## Proteins secreted by Leishmania major promastigotes into serum-free culture medium (rows 1–293 of 587)

Leishmania major is a main cause of cutaneous leishmaniasis in the Old World. Promastigotes were cultured for six days in a chemically defined medium free of serum and proteins. The parasites were then removed, and the conditioned medium was concentrated and dialysed to collect excreted and secreted proteins, which were identified by gel-band LC-MS/MS.

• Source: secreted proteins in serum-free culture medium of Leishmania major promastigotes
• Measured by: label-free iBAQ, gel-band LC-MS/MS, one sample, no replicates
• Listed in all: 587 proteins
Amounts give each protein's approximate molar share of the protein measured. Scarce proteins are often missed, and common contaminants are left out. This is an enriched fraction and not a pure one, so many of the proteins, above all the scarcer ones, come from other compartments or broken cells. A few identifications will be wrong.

1. Ubiquitin-ribosomal protein eL40 fusion protein (UB-EP52)  77000 ppm
2. Nucleoside diphosphate kinase (Q9GP00)  68000 ppm
3. Infective insect stage-specific protein (META1)  64000 ppm
4. Peroxidoxin 2 (Pxn2)  61000 ppm
5. Peptidyl-prolyl cis-trans isomerase (CYPA)  57000 ppm
6. Tubulin alpha chain (A4H727)  44000 ppm
7. Putative small myristoylated protein-1 (SMP-1)  38000 ppm
8. Putative small myristoylated protein-3 (SMP-3)  32000 ppm
9. Cytochrome c (LMJF_16_1310)  30000 ppm
10. Tubulin beta chain (P21148)  29000 ppm
11. Histone H4 (Q4QFI3)  27000 ppm
12. Macrophage migration inhibitory factor-like protein (MIF2)  26000 ppm
13. Tryparedoxin peroxidase (Q4QF80)  24000 ppm
14. Putative surface antigen protein (LMJF_12_1090)  18000 ppm
15. Peptidyl-prolyl cis-trans isomerase (Q4QJ67)  18000 ppm
16. Endoribonuclease L-PSP (Pb5), putative (A4I058)  18000 ppm
17. Superoxide dismutase (Q71S89)  17000 ppm
18. Histone H4 (A4HSP4)  9900 ppm
19. Putative heat-shock protein hsp70 (Q4Q7Y4)  9600 ppm
20. Histone H2B (Q4QDL6)  9300 ppm
21. Paraflagellar rod component (LMJF_18_1640)  8000 ppm
22. Promastigote surface antigen (Q4JI42)  7800 ppm
23. Putative 2,4-dihydroxyhept-2-ene-1,7-dioic acid aldolase (A4I1P9)  6800 ppm
24. Inhibitor of cysteine peptidase (icp)  5500 ppm
25. Calpain-like cysteine peptidase, putative (A4HYX1)  5500 ppm
26. Putative surface antigen protein 2 (Q4QGJ9)  5400 ppm
27. Cysteine peptidase C (CPC) (E9ADT5)  5300 ppm
28. Cathepsin L-like protease (Q4QI64)  5200 ppm
29. Aldose 1-epimerase-like protein (LMJF_23_0430)  5000 ppm
30. Superoxide dismutase (FeSODB2)  5000 ppm
31. Uncharacterized protein (A4I5W4)  4900 ppm
32. Putative zinc transporter (LMJF_28_1930)  4900 ppm
33. Elongation factor 1-alpha (E9ARD0)  4700 ppm
34. Surface antigen-like protein (Q9N856)  4700 ppm
35. Peroxidoxin (Q4QBH2)  4400 ppm
36. Tryparedoxin (TXN1)  4400 ppm
37. Heat shock 70-related protein 1, mitochondrial (HSP70.1)  4100 ppm
38. Paraflagellar rod component (A4HIL9)  3800 ppm
39. Putative delta-1-pyrroline-5-carboxylate dehydrogenase (LMJF_03_0200)  3700 ppm
40. Activated protein kinase c receptor (Q4Q7Y7)  3600 ppm
41. Dihydrolipoyl dehydrogenase (Q6S4V7)  3500 ppm
42. Uncharacterized protein (LMJF_26_2680)  3500 ppm
43. Putative ADP-ribosylation factor (Q4Q5Y0)  3300 ppm
44. Putative aminopeptidase P (LMJF_35_2350)  3100 ppm
45. Glutamate dehydrogenase (LMJF_28_2910)  3100 ppm
46. ATPase alpha subunit (Q4QJF1)  2700 ppm
47. P25-alpha (Q4Q349)  2700 ppm
48. Putative small myristoylated protein 4 (SMP-4)  2600 ppm
49. Trypanothione reductase (TRYR)  2600 ppm
50. Aspartate aminotransferase (asat)  2500 ppm
51. Aconitate hydratase (E9BDN2)  2500 ppm
52. Malate dehydrogenase (A4I9I3)  2500 ppm
53. Superoxide dismutase (FESODA)  2500 ppm
54. Cysteine peptidase A (CPA) (Q4QD68)  2500 ppm
55. Prostaglandin f2-alpha synthase (A4I6Z4)  2500 ppm
56. Putative aminopeptidase (LINJ_11_0640)  2400 ppm
57. Trypanothione reductase (TPR)  2400 ppm
58. Putative beta-fructofuranosidase (A4HS26)  2200 ppm
59. Putative 40S ribosomal protein S16 (Q4Q9A5)  2100 ppm
60. Triosephosphate isomerase (LMJF_24_0850)  2000 ppm
61. Paraflagellar rod component (LMXM_32_0610)  1900 ppm
62. Proteasome endopeptidase complex (LMJF_27_0190)  1900 ppm
63. Putative nuclear transport factor 2 (Q4QHC9)  1900 ppm
64. Uncharacterized protein (LMJF_02_0550)  1900 ppm
65. Proteasome subunit alpha type (E9AFW0)  1800 ppm
66. Protein disulfide isomerase (PDI-1)  1800 ppm
67. Surface antigen protein 2 (LMJF_31_1445)  1800 ppm
68. Glyceraldehyde-3-phosphate dehydrogenase (Q4Q6Z5)  1800 ppm
69. NAD-specific glutamate dehydrogenase (GDH)  1700 ppm
70. Phosphomannomutase (A4IDG8)  1700 ppm
71. Proteasome subunit alpha type (A4HZI9)  1700 ppm
72. Putative glycine cleavage system H protein (E9B701)  1700 ppm
73. Putative ribosomal protein S6 (Q4QF32)  1700 ppm
74. Putative 60S ribosomal protein L10a (Q4QDX9)  1600 ppm
75. Probable ubiquitin-conjugating enzyme e2-17 kDa (Q9GNC1)  1600 ppm
76. Proteasome subunit alpha type (LMJF_21_1700)  1600 ppm
77. Fructose-bisphosphate aldolase (ald)  1600 ppm
78. Putative 40S ribosomal protein S18 (Q4Q1Y2)  1600 ppm
79. ATP synthase subunit beta (E9AXJ7)  1600 ppm
80. Uncharacterized protein (E9BSA8)  1500 ppm
81. Putative surface antigen protein 2 (Q4QGJ6)  1500 ppm
82. Enolase (A4HW62)  1500 ppm
83. 3-ketoacyl-CoA thiolase-like protein (A4I0C0)  1400 ppm
84. Putative small GTP-binding protein Rab1 (A4HFK0)  1400 ppm
85. 40S ribosomal protein S19-like protein (E9ALD8)  1400 ppm
86. Probable eukaryotic initiation factor 4A (LbrM01_V2.0740)  1400 ppm
87. Putative beta-fructofuranosidase (A4H3V1)  1400 ppm
88. Peptidyl-prolyl cis-trans isomerase (Q4Q424)  1400 ppm
89. Putative short chain 3-hydroxyacyl-CoA dehydrogenase (Q4Q1W2)  1400 ppm
90. Protein tyrosine phosphatase-like protein (A4HWS2)  1300 ppm
91. Putative ribonucleoprotein p18, mitochondrial (Q4QFF2)  1300 ppm
92. Elongation factor 2 (A4ICW8)  1300 ppm
93. Nucleoside_2-deoxyribosyltransferase_putative/Pfa m:PF05014 (E9BGL2)  1300 ppm
94. Kinetoplastid membrane protein 11C (KMP-11C)  1300 ppm
95. Proteasome subunit alpha type (LMJF_36_1600)  1300 ppm
96. Putative histone H3 variant (Q4QDF8)  1300 ppm
97. Inosine-uridine preferring nucleoside hydrolase (NSNH)  1300 ppm
98. Tryparedoxin (TXN2)  1300 ppm
99. Succinate-CoA ligase subunit beta (A4ID83)  1200 ppm
100. Superoxide dismutase (Q71S86)  1200 ppm
101. Cytoplasmic tryparedoxin peroxidase (A4ZZ66)  1200 ppm
102. Uncharacterized protein (A4I8S7)  1200 ppm
103. Putative inosine-guanine nucleoside hydrolase (Q4QFX2)  1200 ppm
104. Heat shock protein 83-1 (E9BPW4)  1200 ppm
105. Putative surface antigen protein 2 (LMJF_12_0850)  1100 ppm
106. Putative cytoskeleton-associated protein CAP5.5 (LMJF_31_0440)  1100 ppm
107. Putative pyruvate dehydrogenase E1 component alpha subunit (LMJF_18_1380)  1100 ppm
108. Proteasome subunit alpha type (LMJF_14_0310)  1100 ppm
109. Transaldolase (E9BCS9)  1100 ppm
110. Adenosine kinase, putative (A4I5C0)  1100 ppm
111. Putative ribosomal protein S20 (Q4Q8G4)  1100 ppm
112. Putative aminopeptidase (LBRM_11_0410)  1100 ppm
113. Uncharacterized protein (A4I2J4)  1000 ppm
114. Putative tryparedoxin (E9ALV8)  1000 ppm
115. Putative 60S ribosomal protein L12 (Q4QAA9)  980 ppm
116. Large ribosomal subunit protein eL14 (RPL14)  980 ppm
117. Cysteine proteinase B (LMCPB)  960 ppm
118. Putative 4-methyl-5(Beta-hydroxyethyl)-thiazole monophosphate synthesis protein (A4HI30)  950 ppm
119. Putative small ubiquitin protein (Q4QIC2)  910 ppm
120. Putative 40S ribosomal protein S3 (Q4Q4A0)  870 ppm
121. Putative ribosomal protein L10 (Q9N9V3)  860 ppm
122. 60S ribosomal protein L5, putative (E9B665)  840 ppm
123. BAR domain-containing protein (LMJF_27_1730)  830 ppm
124. Uncharacterized protein (A4HXD8)  830 ppm
125. PTBP1-like RNA recognition motif 2 domain-containing protein (A4I7Q0)  820 ppm
126. Folate/biopterin transporter, putative (A4HUE7)  820 ppm
127. S-methyl-5-thioadenosine phosphorylase (LMJF_05_0830)  820 ppm
128. S-methyl-5-thioadenosine phosphorylase (A4HSK5)  820 ppm
129. Uncharacterized protein (Q4QCR9)  820 ppm
130. Putative carnitine/choline acetyltransferase (LMJF_29_1310)  820 ppm
131. Mitochondrial isocitrate dehydrogenase (A4HUD9)  800 ppm
132. Small ribosomal subunit protein eS8 (RPS8A)  790 ppm
133. Cathepsin B cysteine protease (Q9GQM5)  790 ppm
134. Biotin/lipoate protein ligase-like protein (LMJF_31_1070)  790 ppm
135. Fructose-bisphosphate aldolase (A4ICK8)  780 ppm
136. Surface antigen-like protein (E9ACQ0)  770 ppm
137. Putative 60S Ribosomal protein L36 (Q4QCE1)  760 ppm
138. Putative aminopeptidase (LMJF_11_0630)  730 ppm
139. Putative heat shock protein DNAJ (E9ACW0)  730 ppm
140. Putative delta-coat protein (Q4QEP9)  710 ppm
141. HASPA1 (haspa1)  700 ppm
142. Glucose-6-phosphate isomerase (Q3C165)  680 ppm
143. Proteasome subunit beta type (LMXM_34_3840)  670 ppm
144. Uncharacterized protein (Q4Q276)  660 ppm
145. Peptidylprolyl isomerase (A4HUK1)  650 ppm
146. Putative ubiquitin-conjugating enzyme e2 (Q9NED4)  650 ppm
147. Surface antigen-like protein (LMJF_04_0190)  630 ppm
148. 40S ribosomal protein S14 (Q4Q8H1)  630 ppm
149. Histone H2A.1 (P27891)  620 ppm
150. Cysteine protease (Q95WR7)  590 ppm
151. Phosphoglycerate kinase (E9AGU0)  590 ppm
152. Putative aspartate aminotransferase (LBRM_34_0810)  580 ppm
153. Cytochrome b5 heme-binding domain-containing protein (Q4Q2N9)  580 ppm
154. GTP-binding nuclear protein (Q4Q9V1)  570 ppm
155. Flagellar attachment zone protein 1 conserved domain-containing protein (LMJF_26_1960)  560 ppm
156. Enolase (ENOL)  550 ppm
157. Putative surface antigen protein (LMJF_12_0740)  540 ppm
158. Putative 60S ribosomal protein L21 (Q4QEX4)  530 ppm
159. Calreticulin (A4I765)  520 ppm
160. Protein disulfide-isomerase (Q8I8E1)  520 ppm
161. Pyruvate kinase (A7LIU4)  510 ppm
162. Putative 40S ribosomal protein S9 (E9ASP5)  500 ppm
163. Macrophage migration inhibitory factor-like protein (Q4Q413)  500 ppm
164. ADP-ribosylation factor 1 (Q6IMM3)  500 ppm
165. Uncharacterized protein (LMJF_30_2765)  500 ppm
166. Adenosylhomocysteinase (P36889)  490 ppm
167. Proteasome subunit beta type (E9AST7)  490 ppm
168. Putative beta-fructofuranosidase (Q9XTP3)  490 ppm
169. Splicing factor ptsr1-like protein (E9B993)  490 ppm
170. Serine peptidase, Clan SC, Family S9B (LMJF_36_2420)  480 ppm
171. Glutathione peroxidase (A4I212)  480 ppm
172. Putative 60S ribosomal protein L7 (A4HEM2)  470 ppm
173. Carboxypeptidase, putative (A4I993)  460 ppm
174. Hs1vu complex proteolytic subunit-like (Q4Q116)  460 ppm
175. Elongation factor 1-alpha (Q4QEI9)  440 ppm
176. ATP/ADP translocase (Q4QDK0)  440 ppm
177. Dipeptidyl-peptidase III, putative (A4HSL8)  430 ppm
178. Putative IgE-dependent histamine-releasing factor (Q4QAI0)  430 ppm
179. Beta-fructofuranosidase-like protein (LMJF_35_0640)  420 ppm
180. Surface antigen-like protein (LMXM_04_0190)  420 ppm
181. 40S ribosomal protein S24 (Q9NGK2)  410 ppm
182. Putative adenosine kinase (A4HI44)  410 ppm
183. Aconitate hydratase (LMJF_18_0510)  410 ppm
184. Uncharacterized protein (E9BPH9)  400 ppm
185. Ubiquitin-conjugating enzyme-like protein (Q4QFZ6)  390 ppm
186. Proteasome subunit beta type (LMXM_28_0110)  390 ppm
187. 6-phosphogluconolactonase (LMJF_26_2700)  380 ppm
188. Small ribosomal subunit protein eS1 (LmjF.35.0400)  380 ppm
189. Oligopeptidase b (Q4QHU7)  380 ppm
190. Proteasome subunit beta type (Q4QJ65)  370 ppm
191. Surface antigen-like protein (LMJF_05_0900)  370 ppm
192. Putative 60S ribosomal protein L9 (Q4QC91)  370 ppm
193. 60S ribosomal protein L23, putative (E9B6Q7)  360 ppm
194. GP63, leishmanolysin (GP63-3)  360 ppm
195. Putative carboxypeptidase (LINJ_13_0090)  360 ppm
196. Fumarylacetoacetase-like C-terminal domain-containing protein (LMJF_35_2440)  360 ppm
197. Ubiquitin-like protein (Q4Q2Y8)  360 ppm
198. p1/s1 nuclease (Q4Q7F4)  360 ppm
199. Cyclophilin 40 (CYP40)  350 ppm
200. Eukaryotic translation initiation factor 5A (LMXM_25_0720)  350 ppm
201. Leucine-rich repeat protein (LMJF_23_1490)  350 ppm
202. Proteasome subunit beta type (Q4QGU1)  340 ppm
203. Tyrosyl or methionyl-tRNA synthetase-like protein (LMXM_16_1130)  340 ppm
204. Putative heat shock protein (E9AGQ5)  340 ppm
205. Probable citrate synthase, mitochondrial (LmjF18.0680)  340 ppm
206. Nucleosome assembly protein (E9AE96)  330 ppm
207. Oligopeptidase B (C9EF60)  330 ppm
208. Similarity to endo-1-like protein (LMJF_36_6540)  330 ppm
209. 60S ribosomal protein L18a (Q4Q5J4)  320 ppm
210. 40S ribosomal protein S12 (A4H746)  320 ppm
211. Transaldolase (LMJF_16_0760)  320 ppm
212. 14-3-3 protein-like protein (E9BU45)  310 ppm
213. Putative aldose 1-epimerase (E9AES2)  310 ppm
214. 40S ribosomal protein S17, putative (A0A1E1J0K7)  310 ppm
215. Proteasome beta 2 subunit, putative (A4ICV5)  300 ppm
216. Putative glycerol kinase, glycosomal (LMJF_35_3080)  300 ppm
217. Pyruvate dehydrogenase E1 beta subunit, putative (A4I1L9)  300 ppm
218. Proliferating cell nuclear antigen (LMJF_15_1450)  300 ppm
219. Dihydrolipoyl dehydrogenase (GCVL-2)  300 ppm
220. ADP-ribosylation factor-like, putative (E9AQU9)  300 ppm
221. 26 kDa guide RNA binding protein (Q94UZ5)  290 ppm
222. Membrane-associated protein (E9AFA3)  290 ppm
223. Putative glycosomal phosphoenolpyruvate carboxykinase (E9ADF9)  290 ppm
224. Small ribosomal subunit protein uS5 (O43992)  290 ppm
225. Putative ribosomal protein L27 (Q4Q504)  280 ppm
226. Putative beta-fructofuranosidase (E9AK13)  280 ppm
227. Succinyl-diaminopimelate desuccinylase-like protein (E9BMX8)  280 ppm
228. 4-coumarate:coa ligase-like protein (Q4QDB6)  280 ppm
229. Putative surface antigen protein 2 (LMJF_12_0730)  280 ppm
230. Proteasome subunit alpha type (A4HVX3)  280 ppm
231. Putative NADH:flavin oxidoreductase/NADH oxidase (LMJF_12_1130)  280 ppm
232. protein disulfide-isomerase (Q4Q9C8)  280 ppm
233. Alanine aminotransferase (E9AGF0)  280 ppm
234. Small nuclear ribonucleoprotein SmD2 (Q4Q3L7)  270 ppm
235. Aspartate carbamoyltransferase (H9D0Z4)  270 ppm
236. Putative ribose 5-phosphate isomerase (LMJF_28_1970)  260 ppm
237. Cofilin-like protein (A4I4A3)  260 ppm
238. Glyceraldehyde-3-phosphate dehydrogenase-like protein (E9AFV0)  250 ppm
239. Uncharacterized protein (Q4Q760)  250 ppm
240. 3-hydroxy-3-methylglutaryl-CoA synthase, putative (E9BH82)  240 ppm
241. Alanine aminotransferase (ALAT)  240 ppm
242. Vacuolar-type proton translocating pyrophosphatase 1, putative (A4I6P8)  240 ppm
243. Carboxypeptidase (LMJF_18_0450)  230 ppm
244. Flagellar glycoprotein-like protein (LMJF_10_0630)  230 ppm
245. RNA binding protein, putative (A4I7P2)  230 ppm
246. Putative 60S ribosomal protein L7a (Q4QIP1)  230 ppm
247. Putative spermidine synthase 1 (A4H3X8)  220 ppm
248. Small ribosomal subunit protein uS2 (LmjF36.5010)  220 ppm
249. Succinyl-CoA:3-ketoacid-coenzyme A transferase (E9AHQ2)  220 ppm
250. Ribonuclease mar1 (MAR1)  220 ppm
251. RNA-binding protein 42 (RNA-binding motif protein 42) (E9BM56)  220 ppm
252. Mevalonate kinase (LMJF_31_0560)  220 ppm
253. Putative aminoacylase (E9AUV8)  210 ppm
254. Uncharacterized protein (A4I849)  210 ppm
255. C2 domain-containing protein (Q4QFI9)  210 ppm
256. Glutathione peroxidase (Q4Q9B2)  210 ppm
257. Hypothetical_protein_conserved (E9BIK7)  210 ppm
258. Putative alanine racemase (LMJF_23_1480)  210 ppm
259. Thioredoxin (LMJF_01_0270)  200 ppm
260. Putative vacuolar ATP synthase catalytic subunit A (Q4Q2H7)  200 ppm
261. Uncharacterized protein (Q4QE63)  200 ppm
262. Succinyl-diaminopimelate desuccinylase-like protein (E9B201)  200 ppm
263. tRNA-binding domain-containing protein (Q4QBU9)  200 ppm
264. Putative RNA-binding protein (E9AK98)  200 ppm
265. GDP-mannose pyrophosphorylase (CGC21_17635)  190 ppm
266. Putative mitogen-activated protein kinase (Q4QDK6)  190 ppm
267. Putative ATP synthase F1 subunit gamma protein (Q4QC06)  190 ppm
268. Putative adenosine kinase (LMJF_30_0880)  180 ppm
269. Uncharacterized protein L8530.05 (Q9GRN1)  180 ppm
270. Chaperonin HSP60, mitochondrial (A4IDH5)  180 ppm
271. Reticulon-like protein (Q9NJS2)  180 ppm
272. Uncharacterized protein (E9ABZ0)  180 ppm
273. Ascorbate peroxidase (Q4Q3K2)  180 ppm
274. Enriched in surface-labeled proteome protein 9 (LMJF_35_3770)  170 ppm
275. Stress-inducible protein STI1 homolog (Q4Q271)  170 ppm
276. Actin (A0A1E1INT5)  170 ppm
277. Putative cystathione gamma lyase (A4HMZ0)  170 ppm
278. Putative surface antigen protein (LMJF_12_1060)  170 ppm
279. Uncharacterized protein (A4HVW1)  170 ppm
280. 40S ribosomal protein S11, putative (A0A1E1IW37)  160 ppm
281. 40S ribosomal protein S4 (A4HVQ1)  160 ppm
282. Uncharacterized protein (LMJF_35_4840)  160 ppm
283. Maoc family dehydratase-like protein (A4HT65)  160 ppm
284. Putative 40S ribosomal protein S13 (Q4Q3M1)  160 ppm
285. Cyclic nucleotide-binding domain-containing protein (LMJF_13_0160)  160 ppm
286. Putative 40S ribosomal protein S33 (Q9N9V5)  160 ppm
287. Putative 40S ribosomal protein S15A (Q4QGW3)  160 ppm
288. Putative kinesin (Q4QEL9)  160 ppm
289. Transketolase (LMJF_24_2060)  160 ppm
290. C2 domain protein (Q9BHF8)  160 ppm
291. Casein kinase 1 isoform 2 (Q9NHE1)  150 ppm
292. Metallo-peptidase, Clan MA(E), family 32 (LMJF_13_0090)  150 ppm
293. Peptidylprolyl isomerase (A4HYI1)  150 ppm

Small abundant proteins head the list: ubiquitin fused to ribosomal protein eL40, nucleoside diphosphate kinase, META1, peroxidoxin 2, cyclophilin and the small myristoylated proteins. A macrophage migration inhibitory factor-like protein, surface antigens and cysteine peptidases also appear, consistent with factors that act on the host. Cytochrome c and histones are intracellular proteins and probably reflect vesicle release or some parasite lysis.